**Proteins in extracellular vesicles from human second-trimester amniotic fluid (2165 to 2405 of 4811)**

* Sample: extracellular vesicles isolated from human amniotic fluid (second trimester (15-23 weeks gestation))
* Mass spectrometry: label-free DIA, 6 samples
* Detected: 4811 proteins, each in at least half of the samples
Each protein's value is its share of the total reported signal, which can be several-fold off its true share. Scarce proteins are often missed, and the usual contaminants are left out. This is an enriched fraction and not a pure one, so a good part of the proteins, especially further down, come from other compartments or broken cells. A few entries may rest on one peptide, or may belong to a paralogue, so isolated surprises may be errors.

| gene name | share (ppm) | found in |
| --- | --- | --- |
| FCGR3A | 16 | 6/6 |
| ATP6V0A1 | 16 | 6/6 |
| NDUFS3 | 16 | 6/6 |
| MGAT2 | 16 | 6/6 |
| LCN15 | 16 | 6/6 |
| MAGOH/MAGOHB | 16 | 6/6 |
| GNAO1 | 15 | 6/6 |
| MGAT3 | 15 | 6/6 |
| STK26 | 15 | 6/6 |
| COPS3 | 15 | 6/6 |
| PI4KA | 15 | 6/6 |
| RAB27A | 15 | 6/6 |
| PRDX3 | 15 | 6/6 |
| COPS5 | 15 | 6/6 |
| DLK1 | 15 | 6/6 |
| BAX | 15 | 6/6 |
| PRORP | 15 | 5/6 |
| HNRNPM | 15 | 6/6 |
| ALAD | 15 | 6/6 |
| STMN1 | 15 | 6/6 |
| APOC2 | 15 | 6/6 |
| TSPAN4 | 15 | 5/6 |
| SLIT3 | 15 | 6/6 |
| VARS1 | 15 | 6/6 |
| AKAP7 | 15 | 6/6 |
| PCDHGB2/PCDHGB1 | 15 | 6/6 |
| NAPG | 15 | 6/6 |
| RAPH1 | 15 | 6/6 |
| TNFSF10 | 15 | 6/6 |
| PITPNA | 15 | 6/6 |
| PLAUR | 15 | 6/6 |
| ELFN1 | 15 | 5/6 |
| DIPK2A | 15 | 6/6 |
| METAP1 | 15 | 6/6 |
| RPN2 | 15 | 6/6 |
| UGT8 | 15 | 6/6 |
| APH1B | 15 | 6/6 |
| C11orf52 | 15 | 6/6 |
| PATJ | 15 | 6/6 |
| ACADS | 15 | 6/6 |
| KYAT3 | 15 | 6/6 |
| RAB8B | 15 | 6/6 |
| ERI3 | 15 | 6/6 |
| B9D1 | 15 | 6/6 |
| RAB4A | 15 | 6/6 |
| COPG2 | 15 | 6/6 |
| GGT5 | 15 | 6/6 |
| ACHE | 15 | 6/6 |
| ABCA13 | 15 | 6/6 |
| EPHX1 | 15 | 6/6 |
| IGF1R | 15 | 5/6 |
| ST6GAL1 | 15 | 6/6 |
| SLC6A14 | 15 | 6/6 |
| SEPTIN10 | 15 | 6/6 |
| PRPF8 | 15 | 6/6 |
| P2RX1 | 15 | 6/6 |
| ATP6V1G1 | 15 | 6/6 |
| LMNA | 15 | 6/6 |
| SDSL | 15 | 6/6 |
| ACADVL | 15 | 6/6 |
| LNPEP | 15 | 6/6 |
| ATP5F1C | 15 | 6/6 |
| ACSL1 | 15 | 6/6 |
| PHOSPHO1 | 15 | 6/6 |
| PGCKA1 | 15 | 6/6 |
| LIMS1 | 15 | 6/6 |
| NCK1 | 15 | 6/6 |
| TAX1BP3 | 15 | 6/6 |
| GYS1 | 15 | 6/6 |
| PHPT1 | 15 | 6/6 |
| RPL35 | 15 | 6/6 |
| PLXDC2 | 15 | 6/6 |
| PGRMC1 | 15 | 6/6 |
| ENDOD1 | 15 | 6/6 |
| CD163 | 15 | 6/6 |
| MIA | 14 | 6/6 |
| SOD2 | 14 | 6/6 |
| FKBP4 | 14 | 6/6 |
| TRA2B | 14 | 6/6 |
| LIPN | 14 | 5/6 |
| MARVELD2 | 14 | 6/6 |
| ABCD3 | 14 | 6/6 |
| PLPBP | 14 | 6/6 |
| TOR2A | 14 | 6/6 |
| HDAC6 | 14 | 6/6 |
| TBCB | 14 | 6/6 |
| NCL | 14 | 6/6 |
| SEMA3A | 14 | 6/6 |
| GNE | 14 | 6/6 |
| IFT88 | 14 | 6/6 |
| SEMA3C | 14 | 6/6 |
| TRIM16 | 14 | 6/6 |
| GM2A | 14 | 6/6 |
| CYP2W1 | 14 | 6/6 |
| MYG1 | 14 | 6/6 |
| KIF3A | 14 | 6/6 |
| AARS1 | 14 | 6/6 |
| IMUP | 14 | 6/6 |
| MARS1 | 14 | 6/6 |
| KIF23 | 14 | 6/6 |
| PTPRH | 14 | 6/6 |
| ARHGAP27 | 14 | 6/6 |
| ABCG8 | 14 | 6/6 |
| CST6 | 14 | 6/6 |
| DUSP3 | 14 | 6/6 |
| GSDME | 14 | 6/6 |
| CACYBP | 14 | 6/6 |
| HDAC1 | 14 | 6/6 |
| HNRNPH2 | 14 | 6/6 |
| ITGAL | 14 | 6/6 |
| CYB5R3 | 14 | 6/6 |
| THOP1 | 14 | 6/6 |
| ATP6V1E1 | 14 | 6/6 |
| SLC2A2 | 14 | 6/6 |
| SSH3 | 14 | 6/6 |
| NUDC | 14 | 6/6 |
| MYOZ3 | 14 | 4/6 |
| NIF3L1 | 14 | 6/6 |
| NADSYN1 | 14 | 6/6 |
| PDGFRB | 14 | 6/6 |
| CARHSP1 | 14 | 6/6 |
| DDX5 | 14 | 6/6 |
| FLVCR2 | 14 | 6/6 |
| PRKCA | 14 | 6/6 |
| AHNAK2 | 14 | 6/6 |
| PLPPR1 | 14 | 6/6 |
| MGP | 14 | 6/6 |
| PADI2 | 14 | 6/6 |
| EIF2B1 | 14 | 6/6 |
| GCLC | 14 | 6/6 |
| CARMIL1 | 14 | 6/6 |
| PRTN3 | 14 | 6/6 |
| TMED4 | 14 | 6/6 |
| TMED2 | 14 | 6/6 |
| PAK4 | 14 | 6/6 |
| HADHB | 14 | 6/6 |
| ZG16 | 14 | 6/6 |
| EEF1E1 | 14 | 6/6 |
| HDHD3 | 14 | 6/6 |
| CLTRN | 14 | 6/6 |
| PSG5 | 14 | 6/6 |
| K6 | 14 | 5/6 |
| CYB561 | 14 | 6/6 |
| ECM2 | 14 | 6/6 |
| CRNN | 14 | 6/6 |
| NEK7 | 14 | 6/6 |
| ROCK2 | 14 | 6/6 |
| ACTL6A | 14 | 6/6 |
| PRPSAP2 | 14 | 6/6 |
| RALY | 14 | 6/6 |
| UBTD2 | 14 | 6/6 |
| GART | 14 | 6/6 |
| C1QTNF6 | 14 | 6/6 |
| TUFM | 14 | 6/6 |
| AFDN | 14 | 6/6 |
| IFT27 | 14 | 6/6 |
| ARHGEF10L | 14 | 6/6 |
| ANK3 | 14 | 6/6 |
| PPP2R5C | 14 | 6/6 |
| PKN2 | 13 | 6/6 |
| ITM2C | 13 | 6/6 |
| SNRNP200 | 13 | 6/6 |
| LRRC47 | 13 | 6/6 |
| TRAPPC4 | 13 | 6/6 |
| TMED7 | 13 | 6/6 |
| SCFD1 | 13 | 6/6 |
| DPP10 | 13 | 6/6 |
| PFKFB2 | 13 | 6/6 |
| LRRC4B | 13 | 6/6 |
| PPIL1 | 13 | 6/6 |
| EPX | 13 | 6/6 |
| SLC25A4 | 13 | 4/6 |
| CSNK2B | 13 | 6/6 |
| NMT1 | 13 | 6/6 |
| MAT2B | 13 | 6/6 |
| ETFB | 13 | 6/6 |
| PRR15L | 13 | 6/6 |
| EFTUD2 | 13 | 6/6 |
| PRKCZ | 13 | 6/6 |
| RPS27A | 13 | 5/6 |
| BMP5 | 13 | 6/6 |
| GLG1 | 13 | 6/6 |
| DNASE1L1 | 13 | 6/6 |
| GLCE | 13 | 6/6 |
| AGTR1 | 13 | 6/6 |
| ABHD14A | 13 | 6/6 |
| ARHGEF16 | 13 | 6/6 |
| EXOC4 | 13 | 6/6 |
| CD177 | 13 | 4/6 |
| TMSB4X | 13 | 6/6 |
| NOTCH3 | 13 | 6/6 |
| SMAD3 | 13 | 6/6 |
| AP1M2 | 13 | 6/6 |
| MISP | 13 | 6/6 |
| B3GNT5 | 13 | 6/6 |
| UFC1 | 13 | 6/6 |
| AKR1B10 | 13 | 6/6 |
| IGHV3-73 | 13 | 6/6 |
| PDCD4 | 13 | 6/6 |
| BZW2 | 13 | 6/6 |
| LAMTOR2 | 13 | 6/6 |
| SEC24D | 13 | 6/6 |
| PRKCI | 13 | 6/6 |
| PRPSAP1 | 13 | 6/6 |
| UPF1 | 13 | 6/6 |
| APOC4 | 13 | 6/6 |
| HYAL1 | 13 | 6/6 |
| MOB2 | 13 | 6/6 |
| EIF3I | 13 | 6/6 |
| HSPA9 | 13 | 6/6 |
| AP3B1 | 13 | 6/6 |
| SEPSECS | 13 | 6/6 |
| HNRNPH1 | 13 | 6/6 |
| ST8SIA4 | 13 | 6/6 |
| ABAT | 13 | 6/6 |
| SHMT1 | 13 | 6/6 |
| ZNF695 | 13 | 6/6 |
| EEF1D | 13 | 6/6 |
| RTN4 | 13 | 6/6 |
| TOR1B | 13 | 6/6 |
| AMIGO2 | 13 | 6/6 |
| TXNDC16 | 13 | 6/6 |
| SUMO2 | 13 | 6/6 |
| DRG2 | 13 | 6/6 |
| CSF2RA | 13 | 6/6 |
| COBL | 13 | 6/6 |
| CTBP1 | 13 | 6/6 |
| SNX8 | 13 | 6/6 |
| LMAN1 | 13 | 6/6 |
| FKBP3 | 13 | 6/6 |
| RAF1 | 13 | 6/6 |
| ILK | 13 | 6/6 |
| CPB1 | 13 | 5/6 |
| M6PR | 13 | 6/6 |
| CORO7 | 13 | 6/6 |
| UNC119B/UNC119 | 13 | 6/6 |
| ST3GAL4 | 13 | 6/6 |
| FLII | 13 | 6/6 |
| CUL2 | 13 | 6/6 |
| ALDH6A1 | 13 | 6/6 |
| ASGR2 | 13 | 5/6 |